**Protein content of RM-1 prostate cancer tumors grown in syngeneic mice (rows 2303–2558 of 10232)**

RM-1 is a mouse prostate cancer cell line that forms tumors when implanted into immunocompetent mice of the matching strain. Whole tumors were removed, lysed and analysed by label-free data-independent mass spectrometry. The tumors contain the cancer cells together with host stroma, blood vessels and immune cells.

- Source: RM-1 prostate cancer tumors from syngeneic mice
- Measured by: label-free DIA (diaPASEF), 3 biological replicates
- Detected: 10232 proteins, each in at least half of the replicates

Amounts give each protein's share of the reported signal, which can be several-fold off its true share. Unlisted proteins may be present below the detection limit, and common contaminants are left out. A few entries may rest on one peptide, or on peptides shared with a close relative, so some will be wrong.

gene	share (ppm)
Cops7a	61
Zc3hav1	61
Nisch	61
Rhot2	61
Mrpl14	61
Acta1	61
Bnip1	61
Acad8	61
Naa25	61
Serpina1d	61
Vrk1	61
Exosc1	61
Cwc15	61
Src	61
Ptpra	61
Ifi211	61
Mrpl43	61
Dhx36	61
Lss	61
Plpp3	61
Foxk1	61
Derl2	61
Acot1	61
Gss	61
Mrpl18	61
Usp4	60
Tnks1bp1	60
Lyrm2	60
Rab4b	60
Lancl1	60
Mpp1	60
Tubal3	60
P3h1	60
Nup58	60
Dgkh	60
Lum	60
Tor3a	60
Brf2	60
Wls	60
Emc6	60
Tfrc	60
Cyp51a1	60
Thoc5	60
Sigirr	60
Nradd	60
Lzic	60
Xpo7	60
Mrps18a	60
Ank1	60
Cstf1	60
Son	59
Mpo	59
Smad2	59
Wdr74	59
Prpf38b	59
Lrrc40	59
Igkv12-41	59
Tgtp2/Tgtp1	59
Map3k5	59
Gstm5	59
Mrpl2	59
Pef1	59
Cul3	59
Stom	59
Ppp4r1	59
Srp14	59
Stim1	59
Cryzl1	59
Prpf31	59
Mrps7	59
Prrc2c	59
Ints1	59
Sp100	59
Ifitm2	59
Efemp2	59
Hax1	59
Arl6ip1	59
Strn3	59
Atp6v1h	59
Mecr	59
Jmjd6	58
Papss1	58
Smap2	58
Limd2	58
Clcc1	58
Cdc16	58
Ints11	58
Mpst	58
Wdr45b	58
Fam98a	58
Ndufa12	58
Adnp	58
Esf1	58
Mgst3	58
Rheb	58
Fut8	58
Paf1	58
Exosc10	58
Rars2	58
Tmem254	58
Pcca	58
Clns1a	58
Nxn	58
Ssu72	58
Ankrd17	58
Gns	58
Des	58
Rbm42	57
Saa1	57
Baz1b	57
Rbm28	57
Birc6	57
Gpaa1	57
Nif3l1	57
Poglut2	57
Mgat1	57
Mycbp	57
Gtf2a1	57
Wipi2	57
Ptgfrn	57
Alg2	57
Uchl3	57
Iqgap2	57
Rps6ka3	57
Aga	57
Ipo9	57
Oasl2	56
Nup188	56
Tram1	56
Psph	56
Fbln2	56
Memo1	56
Ifit3	56
Sdf2l1	56
Ahcyl2	56
Mki67	56
Helz2	56
Lsm7	56
Irf3	56
Ppa2	56
Pcyox1	56
Nrbp1	56
Ddx54	56
Gnl3	56
Soat1	56
Casq1	56
Pofut1	56
Las1l	55
Ano10	55
Faf1	55
Emg1	55
Nmes1	55
Gtf2f1	55
Uba3	55
Chmp1b1	55
Cds2	55
Selenon	55
Golim4	55
Cep170	55
Nudt3	55
Card9	55
Rmdn3	55
Lin7c	55
Grsf1	55
Wrnip1	55
Mrps11	55
Larp4	55
Aqr	55
Gsk3b	55
Stx5	55
Parva	55
Usp47	55
Adprh	55
Zpr1	55
Impa2	55
Armc10	55
Cluh	55
Ndufb1	55
Map3k20	55
Aoc3	55
Pam16	54
Fads1	54
Gba1	54
Mccc1	54
Lamtor4	54
Pdap1	54
Mms19	54
Adam9	54
Tsr1	54
Casp8	54
Naxd	54
Cdk5	54
Rufy1	54
Mettl1	54
Ppan	54
Wnk1	54
Cenpa	54
Ech1	54
Gemin5	54
Tp53bp1	54
Acyp1	54
Hmgcs1	54
Tmed1	54
Gatad2b	54
Auh	54
Camk2g	54
Tmlhe	54
Stambpl1	54
Bles03	54
Ube2c	54
Pepd	54
Hmgcl	54
Slc25a20	54
Ndufs6	54
Brox	54
Diaph1	54
Glrx	53
Ppox	53
Macf1	53
Ighg2b	53
Hspbp1	53
Oxa1l	53
Rbm4	53
Cybb	53
Dnajb4	53
Parp9	53
Mthfd2	53
Rcl1	53
Nek7	53
Ap3m1	53
Imp3	53
Smcr8	53
Mrpl11	53
Mmp3	53
Itgam	53
Cst3	53
Srbd1	53
Rab3gap2	53
Ubqln4	53
Vps45	53
Stk3	53
Xdh	53
Atp6v1c1	53
Abi1	53
Siglec1	53
Cyb5r1	53
Fcer1g	53
Pecr	53
Slc25a10	53
Rad50	53
Extl2	53
Cfl2	53
Trmt2a	53
Nelfb	53
Gusb	53
Mt-Cyb	53